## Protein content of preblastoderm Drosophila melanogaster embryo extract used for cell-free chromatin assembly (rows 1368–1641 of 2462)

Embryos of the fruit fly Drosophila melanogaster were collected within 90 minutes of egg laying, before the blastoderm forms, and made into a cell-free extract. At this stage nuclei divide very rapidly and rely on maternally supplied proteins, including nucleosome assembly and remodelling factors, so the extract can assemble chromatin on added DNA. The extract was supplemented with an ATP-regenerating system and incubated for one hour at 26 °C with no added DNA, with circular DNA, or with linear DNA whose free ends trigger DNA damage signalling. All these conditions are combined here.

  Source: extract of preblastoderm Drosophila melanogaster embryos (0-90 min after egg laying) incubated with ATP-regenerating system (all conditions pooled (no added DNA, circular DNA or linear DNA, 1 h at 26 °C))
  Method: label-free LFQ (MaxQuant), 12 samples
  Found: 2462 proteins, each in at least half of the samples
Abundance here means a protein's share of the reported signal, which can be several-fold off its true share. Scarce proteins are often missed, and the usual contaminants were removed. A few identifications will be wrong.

Gene,Description,Abundance (ppm)
CG12567-PG,,44
PAN2,PAN2-PAN3 deadenylation complex catalytic subunit PAN2,44
ebi,F-box-like/WD repeat-containing protein ebi,44
Ski6-PB,,44
Mtr3-PA,,44
mib2-PC,,43
CG10467-PA,,43
yip2-PA,,43
Dlc90F,Dynein light chain Tctex-type,43
Cka-PG,,43
CG3437-PB,,43
Dref-PB,,43
Grip71-PA,,43
Spt6,Transcription elongation factor SPT6,43
CG11883-PB,,43
ecd,Protein ecdysoneless,43
Nep2,Neprilysin-2,43
Cpsf6,Cleavage and polyadenylation specificity factor subunit 6,42
sbr,Nuclear RNA export factor 1,42
Art8-PA,,42
Polr1B,DNA-directed RNA polymerase I subunit RPA2,42
Ltn1,E3 ubiquitin-protein ligase listerin,42
Zn72D-PF,,42
Rab2,Ras-related protein Rab-2,42
CG3358-PG,,42
CG14985-PB,,42
msd1,Augmin complex subunit msd1,42
Ppcs-PD,,41
Rab4-PA,,41
CG7208-PB,,41
sub,Kinesin-like protein subito,41
Gem3-PB,,41
CG5854-PA,,41
CG10286-PA,,41
Polr2D,DNA-directed RNA polymerase II subunit Rpb4,41
Cyt-c-p,Cytochrome c-2,41
CG2608-PA,,41
Pak,Serine/threonine-protein kinase Pak,40
CG9578-PA,,40
CG14043,KIF-binding protein,40
CG4872-PA,,40
Kdm5,Lysine-specific demethylase 5,40
Trmt112,Multifunctional methyltransferase subunit TRM112-like protein,40
CG2614,eEF1A lysine and N-terminal methyltransferase homolog,40
CG2918-PB,,40
CG3529-PC,,40
noi,Splicing factor 3A subunit 3,40
Gint3-PE,,40
lola,"Longitudinals lacking protein, isoform G",40
MTA1-like-PA,,40
SA-PA,,40
CG17565-PA,,40
CG4842-PA,,39
P5cr-PA,,39
garz-PA,,39
Lasp,LIM and SH3 domain protein Lasp,39
RhoGAP92B,Rho GTPase-activating protein 92B,39
fs(1)N-PA,,39
Gabat-PD,,39
Rassf-PA,,39
ATP6AP2,ATPase H(+)-transporting accessory protein 2,39
Shc-PA,,39
Gmd,"GDP-mannose 4,6 dehydratase",39
msi-PA,,39
Sod3,Extracellular superoxide dismutase [Cu-Zn],39
CG13192-PA,,39
CG2811,Putative gamma-glutamylcyclotransferase CG2811,38
IMPPP-PC,,38
osa,Trithorax group protein osa,38
Ubc7-PB,,38
CG5543,Gastrulation defective protein 1 homolog,38
CG3520-PA,,38
pcm-PA,,38
Tes-PA,,38
Vps26,Vacuolar protein sorting-associated protein 26,38
CG9684-PA,,38
CG13901-PB,,38
crn,Protein crooked neck,38
l(2)gd1,Coiled-coil and C2 domain-containing protein 1-like,38
Cyfip,Cytoplasmic FMR1-interacting protein,38
MEP-1-PG,,38
Claspin,Claspin,37
hyx-PB,,37
lig,Protein lingerer,37
Npc2g-PB,,37
Vps37B-PC,,37
Mocs3,Adenylyltransferase and sulfurtransferase MOCS3,37
Atg18a-PD,,37
Phax-PB,,36
CG32425-PC,,36
Ak2,Adenylate kinase 2,36
Naa40-PA,,36
CG5446-PC,,36
CG7946-PB,,36
Pkn,Serine/threonine-protein kinase N,36
CG10077-PD,,36
CG7747-PA,,36
MCPH1-PB,,36
AcCoAS-PD,,36
Chmp1-PB,,36
CG13319-PB,,35
Mocs2B,Molybdopterin synthase catalytic subunit,35
BRWD3-PA,,35
Hrs,Hepatocyte growth factor-regulated tyrosine kinase substrate,35
borr,Borealin,35
Pax-PK,,35
Gle1,mRNA export factor Gle1,35
RpL26-PC,,35
GstD3,Inactive glutathione S-transferase D3,35
kri-PC,,35
IntS9,Integrator complex subunit 9,35
Mbs-PN,,35
Grip75,Gamma-tubulin complex component 4 homolog,35
Chro-PE,,35
BoYb,Putative ATP-dependent RNA helicase BoYb,35
Asun,Protein asunder,35
CG32243-PA,,35
trc,Serine/threonine-protein kinase tricornered,35
Rab18-PA,,35
Alg-2-PC,,35
Rbf,Retinoblastoma family protein,35
lok,Ovarian-specific serine/threonine-protein kinase Lok,34
CG7324-PA,,34
dgt4,Augmin complex subunit dgt4,34
CG10340-PA,,34
CG5149-PA,,34
pn-PA,,34
CG1671-PA,,34
Snx3-PB,,34
Cortactin-PD,,34
CG9799-PA,,34
CG11885-PA,,34
ctrip-PM,,34
vls,Protein valois,34
ens-PH,,34
CG15014,THUMP domain-containing protein 1 homolog,34
CG13599-PA,,34
CG6227-PA,,33
pr,6-pyruvoyl tetrahydrobiopterin synthase,33
Psf3-PC,,33
RhoGAP71E-PE,,33
Dap160-PG,,33
Aps-PC,,33
Hmgs-PF,,33
Kap-alpha3-PD,,33
l(2)k01209-PD,,33
ubl,Ubiquitin-like protein 5,33
rdx,Protein roadkill,33
Obp99b,General odorant-binding protein 99b,33
Hel89B-PC,,33
PCB-PG,,33
Rad60,DNA repair protein Rad60,32
CG7246-PA,,32
Mtpalpha-PB,,32
Mettl3,N(6)-adenosine-methyltransferase MT-A70-like protein,32
flw,Serine/threonine-protein phosphatase beta isoform,32
Klp67A-PC,,32
His2A,Histone H2A,32
CG31688-PG,,32
CG12320-PB,,32
Mesh1,"Guanosine-3',5'-bis(diphosphate) 3'-pyrophosphohydrolase MESH1",32
CG9331-PK,,32
lark,RNA-binding protein lark,32
Pi3K92E-PC,,32
CG31869-PC,,32
CG5590-PA,,32
Gfat2-PA,,32
SamDC-PA,,32
CG8173-PA,,32
Upf1,Regulator of nonsense transcripts 1 homolog,32
Glos/Gem4b/Gem4c,Gem-associated protein 4a,32
scrib,Protein lap4,32
Sse-PA,,32
Prpk-PA,,32
CG2656-PA,,32
Sec5,Exocyst complex component 2,32
SMC1-PA,,32
ca-PC,,32
gammaSnap1-PA,,31
CG7611,WD repeat-containing protein 26 homolog,31
Npc2a,NPC intracellular cholesterol transporter 2 homolog a,31
RpL34b-PD,,31
ida-PA,,31
Gprk1,G protein-coupled receptor kinase 1,31
wech,Protein wech,31
Srp19,Signal recognition particle 19 kDa protein,31
Cp190,Centrosome-associated zinc finger protein Cp190,31
Rcd-1-PA,,31
CG41099-PE,,30
CG13369-PA,,30
Spindly-PB,,30
Sec16-PJ,,30
CG31357-PA,,30
AP-2sigma-PA,,30
Csl4-PA,,30
tex-PA,,30
how,Protein held out wings,30
abitram,Protein Abitram,30
Rop,Protein ROP,30
x16,Serine/arginine-rich splicing factor x16,30
mh-PA,,30
Pomp-PA,,29
CG11882-PB,,29
cbc,Protein CLP1 homolog,29
RpL32,Large ribosomal subunit protein eL32,29
Cdc27-PB,,29
eIF2D-PA,,29
CG9515-PB,,29
CG13373-PB,,29
Had1-PB,,29
CG12608-PA,,29
hfp,Poly(U)-binding-splicing factor hfp,29
CG2924-PE,,29
Gbp2-PB,,29
pea,ATP-dependent RNA helicase DHX8,29
CG2921-PA,,29
feo-PA,,29
CG12259,Protein FAM50 homolog,29
Rab10-PA,,29
mei-38-PA,,29
CG9586-PB,,29
CG10463-PA,,28
CanA1,Serine/threonine-protein phosphatase 2B catalytic subunit 1,28
CG8635,Zinc finger CCCH domain-containing protein 15 homolog,28
Gdh,"Glutamate dehydrogenase, mitochondrial",28
RhoGAPp190,Rho GTPase-activating protein 190,28
vlc-PI,,28
PAPLA1-PA,,28
Septin2,Septin-2,28
Hem,Membrane-associated protein Hem,28
Atg16-PC,,28
SmF,Small nuclear ribonucleoprotein F,28
bif-PD,,28
RNaseZ,"Ribonuclease Z, mitochondrial",28
AGO2,Protein argonaute-2,28
Atg2-PB,,28
Gk1-PA,,28
U2af38,Splicing factor U2af 38 kDa subunit,28
Rap1,Ras-related protein Rap1,28
png-PA,,28
CG5555-PA,,28
RhoGAP68F,Rho GTPase-activating protein 68F,28
Polr2I,DNA-directed RNA polymerase II subunit RPB9,28
piwi,Protein piwi,28
Rpb5-PB,,27
Trs31-PA,,27
CG2747-PD,,27
EMC8-9,ER membrane protein complex subunit 8/9 homolog,27
GAPsec-PA,,27
gek,Serine/threonine-protein kinase Genghis Khan,27
Orc6,Origin recognition complex subunit 6,27
trus-PA,,27
MED1,Mediator of RNA polymerase II transcription subunit 1,27
obe-PA,,27
betaggt-II-PA,,27
Gs1,"Glutamine synthetase 1, mitochondrial",27
Su(var)2-10-PJ,,27
APC4-PC,,27
barc-PA,,27
CoRest,REST corepressor,27
sbb-PH,,27
lolal,Longitudinals lacking protein-like,26
CG17219-PA,,26
Snap29-PA,,26
Exo70,Exocyst complex component 7,26
IntS10,Integrator complex subunit 10,26
Prp31-PA,,26
enc,Protein encore,26
CG2277-PC,,26
Rrp45-PB,,26
CG10055,Protein SHQ1 homolog,26
JMJD6,Bifunctional arginine demethylase and lysyl-hydroxylase JMJD6,26
U2af50,Splicing factor U2AF 50 kDa subunit,26
Lpin-PJ,,26